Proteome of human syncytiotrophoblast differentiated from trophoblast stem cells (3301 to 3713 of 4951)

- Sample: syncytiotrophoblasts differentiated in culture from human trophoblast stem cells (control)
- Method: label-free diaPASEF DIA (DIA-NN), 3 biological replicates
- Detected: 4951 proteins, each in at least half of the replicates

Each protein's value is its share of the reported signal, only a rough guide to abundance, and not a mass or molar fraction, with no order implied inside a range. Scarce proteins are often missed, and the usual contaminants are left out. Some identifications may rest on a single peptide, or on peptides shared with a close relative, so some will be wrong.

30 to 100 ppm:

| Gene | Accession |
| --- | --- |
| ABRAXAS2 | Q15018 |
| ACOT2/ACOT1/ACOT6 | P49753 |
| ACYP1 | P07311 |
| ADAM17 | P78536 |
| AIF1L | Q9BQI0 |
| ALDH6A1 | Q02252 |
| ALG12 | Q9BV10 |
| ANKS1A | Q92625 |
| AQR | O60306 |
| ASL | P04424 |
| ATP2C1 | P98194 |
| AZGP1 | P25311 |
| BCAP29 | Q9UHQ4 |
| BCAR1 | P56945 |
| BCL9L | Q86UU0 |
| BYSL | Q13895 |
| C11orf54 | Q9H0W9 |
| CAMSAP2 | Q08AD1 |
| CARD16 | Q5EG05 |
| CCDC134 | Q9H6E4 |
| CCDC25 | Q86WR0 |
| CCR7 | P32248 |
| CDC42BPB | Q9Y5S2 |
| CDK7 | P50613 |
| CHID1 | Q9BWS9 |
| CHMP7 | Q8WUX9 |
| CHRAC1 | Q9NRG0 |
| CLP1 | Q92989 |
| CNOT3 | O75175 |
| COG1 | Q8WTW3 |
| COG8 | Q96MW5 |
| CRISPLD2 | Q9H0B8 |
| CWF19L1 | Q69YN2 |
| DAGLB | Q8NCG7 |
| DARS2 | Q6PI48 |
| DCAF8 | Q5TAQ9 |
| DCP1A | Q9NPI6 |
| DCTPP1 | Q9H773 |
| DDX18 | Q9NVP1 |
| DDX3Y | O15523 |
| DOCK1 | Q14185 |
| DUT | P33316 |
| DVL1/DVL2/DVL3/… | O14640 |
| DVL3 | Q92997 |
| EARS2 | Q5JPH6 |
| ECHDC3 | Q96DC8 |
| EMG1 | Q92979 |
| EPB41L1 | Q9H4G0 |
| EXOSC9 | Q06265 |
| FASTKD5 | Q7L8L6 |
| FKBP9 | O95302 |
| FLOT1 | O75955 |
| GAA | P10253 |
| GNAQ | P50148 |
| GOLT1B | Q9Y3E0 |
| GPAT3 | Q53EU6 |
| GPR108 | Q9NPR9 |
| GPRC5C | Q9NQ84 |
| GSTA3 | Q16772 |
| GTF3C3 | Q9Y5Q9 |
| HECTD3 | Q5T447 |
| HSD17B7 | P56937 |
| IBA57 | Q5T440 |
| IFI30 | P13284 |
| IFT27 | Q9BW83 |
| IKBKG | Q9Y6K9 |
| INSL4 | Q14641 |
| INTS13 | Q9NVM9 |
| IQGAP2 | Q13576 |
| KNOP1 | Q1ED39 |
| L2HGDH | Q9H9P8 |
| LDAH | Q9H6V9 |
| LIG1 | P18858 |
| LNPEP | Q9UIQ6 |
| MAP2K4 | P45985 |
| MAP7D1 | Q3KQU3 |
| MAPK14 | Q16539 |
| MAPK8/MAPK9/MAPK10 | P45983 |
| MAPRE3 | Q9UPY8 |
| MBD3 | O95983 |
| MECR | Q9BV79 |
| MIEN1 | Q9BRT3 |
| MIPEP | Q99797 |
| MLF2 | Q15773 |
| MMUT | P22033 |
| MRPL10 | Q7Z7H8 |
| MRPL13 | Q9BYD1 |
| MRPL2 | Q5T653 |
| MRPL48 | Q96GC5 |
| MRPS17 | Q9Y2R5 |
| MRPS30 | Q9NP92 |
| MTFP1 | Q9UDX5 |
| MTHFS | P49914 |
| MTOR | P42345 |
| MYO1E | Q12965 |
| MYO3B | Q8WXR4 |
| NACC1 | Q96RE7 |
| NBAS | A2RRP1 |
| NELFE | P18615 |
| NHLRC2 | Q8NBF2 |
| NOB1 | Q9ULX3 |
| NOP16 | Q9Y3C1 |
| NUDT4/NUDT4B | Q9NZJ9 |
| OSGEP | Q9NPF4 |
| OTULIN | Q96BN8 |
| OXCT1 | P55809 |
| PAF1 | Q8N7H5 |
| PAK4 | O96013 |
| PCCA | P05165 |
| PCID2 | Q5JVF3 |
| PCK2 | Q16822 |
| PDCD11 | Q14690 |
| PDCL3 | Q9H2J4 |
| PDPK1/PDPK2P | O15530 |
| PGGT1B | P53609 |
| PHACTR1/RAI14 | Q9C0D0 |
| PITHD1 | Q9GZP4 |
| PLXND1 | Q9Y4D7 |
| PNKP | Q96T60 |
| PPFIA1 | Q13136 |
| PRP4K | Q13523 |
| PTN | P21246 |
| PUM2 | Q8TB72 |
| QRSL1 | Q9H0R6 |
| RAB12 | Q6IQ22 |
| RAB22A | Q9UL26 |
| RBM28 | Q9NW13 |
| RBPMS | Q93062 |
| REEP4 | Q9H6H4 |
| RFC3 | P40938 |
| RFT1 | Q96AA3 |
| RHOT1 | Q8IXI2 |
| RPF2 | Q9H7B2 |
| RPLP1 | P05386 |
| RPP30 | P78346 |
| RPS6KA3/RPS6KA2/RPS6KA1 | P51812 |
| RSRC2 | Q7L4I2 |
| RUSF1 | Q96GQ5 |
| RWDD1 | Q9H446 |
| SEC24B | O95487 |
| SENP3 | Q9H4L4 |
| SERINC1 | Q9NRX5 |
| SH3BP4 | Q9P0V3 |
| SLC35A2 | P78381 |
| SLC35C1 | Q96A29 |
| SLC38A7 | Q9NVC3 |
| SLC39A10 | Q9ULF5 |
| SLC7A6 | Q92536 |
| SMAP1 | Q8IYB5 |
| SMPDL3A | Q92484 |
| SNRPC | P09234 |
| SPAG7 | O75391 |
| ST14 | Q9Y5Y6 |
| STBD1 | O95210 |
| STIM1 | Q13586 |
| STK25/STK26/STK24 | O00506 |
| STX4 | Q12846 |
| SUMF1 | Q8NBK3 |
| SYAP1 | Q96A49 |
| TBCD | Q9BTW9 |
| TFIP11 | Q9UBB9 |
| TGFB1 | P01137 |
| THG1L | Q9NWX6 |
| THOC3 | Q96J01 |
| THOC6 | Q86W42 |
| TIMMDC1 | Q9NPL8 |
| TIMP2 | P16035 |
| TJP3 | O95049 |
| TMEM167B | Q9NRX6 |
| TNFAIP8 | O95379 |
| TOP2A/TOP2B | P11388 |
| TPK1 | Q9H3S4 |
| TRAF2 | Q12933 |
| TRIM24 | O15164 |
| TRIP13 | Q15645 |
| TRMT5 | Q32P41 |
| TSPAN13 | O95857 |
| TTC38 | Q5R3I4 |
| TUT7 | Q5VYS8 |
| TXLNG | Q9NUQ3 |
| TXNL4A | P83876 |
| TYMP | P19971 |
| UBE4B | O95155 |
| UCKL1 | Q9NWZ5 |
| UFSP2 | Q9NUQ7 |
| UNC13D | Q70J99 |
| UPF2 | Q9HAU5 |
| USP25 | Q9UHP3 |
| VAC14 | Q08AM6 |
| WASHC5 | Q12768 |
| WDR55 | Q9H6Y2 |
| WNK2 | Q9Y3S1 |
| XAGE2 | Q96GT9 |
| YTHDF2 | Q9Y5A9 |
| ZC3HAV1L | Q96H79 |
| ZC3HC1 | Q86WB0 |
| ZDHHC5 | Q9C0B5 |

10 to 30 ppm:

| Symbol | Accession |
| --- | --- |
| ACKR2 | O00590 |
| ADD1 | P35611 |
| ADGRG6 | Q86SQ4 |
| ADGRL3 | Q9HAR2 |
| ADISSP | Q9GZN8 |
| AFG2A | Q8NB90 |
| AGO2 | Q9UKV8 |
| AHCTF1 | Q8WYP5 |
| AK4 | P27144 |
| AKAP13 | Q12802 |
| AKAP17A | Q02040 |
| AMOT/AMOTL1 | Q4VCS5 |
| AMPD1/AMPD3 | P23109 |
| ANKZF1 | Q9H8Y5 |
| ANP32E | Q9BTT0 |
| AP1G2 | O75843 |
| ARG1 | P05089 |
| ARHGAP44/ARHGAP17 | Q17R89 |
| ARL6IP4 | Q66PJ3 |
| ASAP1 | Q9ULH1 |
| ATP2A3 | Q93084 |
| B2M | P61769 |
| BCAS2 | O75934 |
| BCL2L13 | Q9BXK5 |
| BICD2 | Q8TD16 |
| BRAF | P15056 |
| BRAT1 | Q6PJG6 |
| BRI3BP | Q8WY22 |
| C11orf98 | E9PRG8 |
| C18orf32 | Q8TCD1 |
| C1orf122 | Q6ZSJ8 |
| CDC16 | Q13042 |
| CDK13/CDK12 | Q14004 |
| CETN2/CETN1 | P41208 |
| CHD1/CHD2/CHD9/… | O14646 |
| CLN8 | Q9UBY8 |
| CMTM3 | Q96MX0 |
| CNOT2 | Q9NZN8 |
| COMMD4 | Q9H0A8 |
| CORO2A | Q92828 |
| COX17 | Q14061 |
| CWC15 | Q9P013 |
| DBR1 | Q9UK59 |
| DCTN6 | O00399 |
| DCUN1D4/DCUN1D5 | Q92564 |
| DHX16 | O60231 |
| DIS3L2 | Q8IYB7 |
| DLX3 | O60479 |
| DNAJC15 | Q9Y5T4 |
| EDC3 | Q96F86 |
| EED | O75530 |
| EFL1 | Q7Z2Z2 |
| EIF2AK2 | P19525 |
| EIPR1 | Q53HC9 |
| ELP3 | Q9H9T3 |
| EPN2 | O95208 |
| ERAL1 | O75616 |
| ERVV-1/ERVV-2 | B6SEH8 |
| EXOSC10 | Q01780 |
| EXOSC3 | Q9NQT5 |
| EXOSC8 | Q96B26 |
| FAM91A1 | Q658Y4 |
| FSTL1 | Q12841 |
| FTO | Q9C0B1 |
| GAB2 | Q9UQC2 |
| GFER | P55789 |
| GLRX | P35754 |
| GLRX5 | Q86SX6 |
| GLT8D1 | Q68CQ7 |
| GLTP | Q9NZD2 |
| GMEB2 | Q9UKD1 |
| GOLPH3L | Q9H4A5 |
| GUF1 | Q8N442 |
| HDDC2 | Q7Z4H3 |
| HIC2 | Q96JB3 |
| HINT2 | Q9BX68 |
| IMPDH1 | P20839 |
| INTS3 | Q68E01 |
| KLC2 | Q9H0B6 |
| L1RE1 | Q9UN81 |
| LACTB2 | Q53H82 |
| LAMTOR3 | Q9UHA4 |
| LCLAT1 | Q6UWP7 |
| LGR4 | Q9BXB1 |
| MAGEB2/MAGEB4/MAGEC2/… | O15479 |
| MAP2K3 | P46734 |
| MCCC1 | Q96RQ3 |
| MDK | P21741 |
| METAP2 | P50579 |
| MFN1 | Q8IWA4 |
| MIA2/CTAGE1 | Q96PC5 |
| MIOS | Q9NXC5 |
| MOB1B/MOB1A | Q7L9L4 |
| MRPL16 | Q9NX20 |
| MRPS11 | P82912 |
| MRPS14 | O60783 |
| MRPS21 | P82921 |
| MRPS35 | P82673 |
| MYO5A | Q9Y4I1 |
| NADK2 | Q4G0N4 |
| NBPF9/NBPF12/NBPF15/… | P0DPF3 |
| NCAPG | Q9BPX3 |
| NDC1 | Q9BTX1 |
| NDUFA11 | Q86Y39 |
| NELFCD | Q8IXH7 |
| NFXL1 | Q6ZNB6 |
| NGLY1 | Q96IV0 |
| NIPSNAP3A | Q9UFN0 |
| NISCH | Q9Y2I1 |
| NLE1 | Q9NVX2 |
| NOP14 | P78316 |
| NUDT16L1 | Q9BRJ7 |
| NUDT9 | Q9BW91 |
| NUP188 | Q5SRE5 |
| OCLN | Q16625 |
| OPLAH | O14841 |
| PAK1IP1 | Q9NWT1 |
| PATL1 | Q86TB9 |
| PDCD2L | Q9BRP1 |
| PDE4D | Q08499 |
| PDS5B | Q9NTI5 |
| PHKG2 | P15735 |
| PHLDA3 | Q9Y5J5 |
| PHYH | O14832 |
| PI4K2A | Q9BTU6 |
| PKN2 | Q16513 |
| PNO1 | Q9NRX1 |
| POLR3A | O14802 |
| POP1 | Q99575 |
| PPP1R9B | Q96SB3 |
| PPP6R1 | Q9UPN7 |
| PPT2 | Q9UMR5 |
| PRKAG2 | Q9UGJ0 |
| PRPF38B | Q5VTL8 |
| PRRC2A | P48634 |
| PTDSS1 | P48651 |
| PTGFRN | Q9P2B2 |
| RAB11FIP4 | Q86YS3 |
| RAB27A | P51159 |
| RAD21 | O60216 |
| RANBP9 | Q96S59 |
| RBBP5 | Q15291 |
| RBM26 | Q5T8P6 |
| RBM5 | P52756 |
| RBM6/RBM10 | P78332 |
| RELL1 | Q8IUW5 |
| RETSAT | Q6NUM9 |
| RNF114 | Q9Y508 |
| RNF20 | Q5VTR2 |
| RNF40 | O75150 |
| ROMO1 | P60602 |
| RPS6KA1 | Q15418 |
| RPS6KB1 | P23443 |
| SFXN4 | Q6P4A7 |
| SIGMAR1 | Q99720 |
| SLC31A1 | O15431 |
| SLC35A1 | P78382 |
| SLC35E1 | Q96K37 |
| SLC38A9 | Q8NBW4 |
| SLC39A14 | Q15043 |
| SLC7A4 | O43246 |
| SMARCB1 | Q12824 |
| SMIM7 | Q9BQ49 |
| SMNDC1 | O75940 |
| SPR | P35270 |
| SPTLC2 | O15270 |
| SRA1 | Q9HD15 |
| SRPK2/SRPK1/SRPK3 | P78362 |
| SRXN1 | Q9BYN0 |
| STAM | Q92783 |
| STAT5B | P51692 |
| STRN4 | Q9NRL3 |
| SUPV3L1 | Q8IYB8 |
| SYT10 | Q6XYQ8 |
| TBC1D23 | Q9NUY8 |
| TBCC | Q15814 |
| TDG | Q13569 |
| THUMPD3 | Q9BV44 |
| TIMM10B | Q9Y5J6 |
| TIMM8A | O60220 |
| TINAGL1 | Q9GZM7 |
| TJAP1 | Q5JTD0 |
| TLE5 | Q08117 |
| TMBIM6 | P55061 |
| TMEM165 | Q9HC07 |
| TMEM208 | Q9BTX3 |
| TMEM245 | Q9H330 |
| TMEM62 | Q0P6H9 |
| TMEM63B | Q5T3F8 |
| TMSB4X | P62328 |
| TMX4 | Q9H1E5 |
| TNKS1BP1 | Q9C0C2 |
| TRAM2 | Q15035 |
| TRAPPC12 | Q8WVT3 |
| TRIP4 | Q15650 |
| TRMT6 | Q9UJA5 |
| TUBGCP2 | Q9BSJ2 |
| TXNDC9 | O14530 |
| UBE3C | Q15386 |
| UBXN4 | Q92575 |
| VCPIP1 | Q96JH7 |
| VPS26B | Q4G0F5 |
| VPS35L | Q7Z3J2 |
| VPS53 | Q5VIR6 |
| VWA8 | A3KMH1 |
| WAPL | Q7Z5K2 |
| WASHC4 | Q2M389 |
| WIPF2 | Q8TF74 |
| WNK3/WNK1/WNK2 | Q9BYP7 |
| YTHDC1 | Q96MU7 |
| YTHDF1 | Q9BYJ9 |
| ZC3H11A | O75152 |
| ZC3H14 | Q6PJT7 |
| ZFYVE16 | Q7Z3T8 |
| ZNF598 | Q86UK7 |
| ZW10 | O43264 |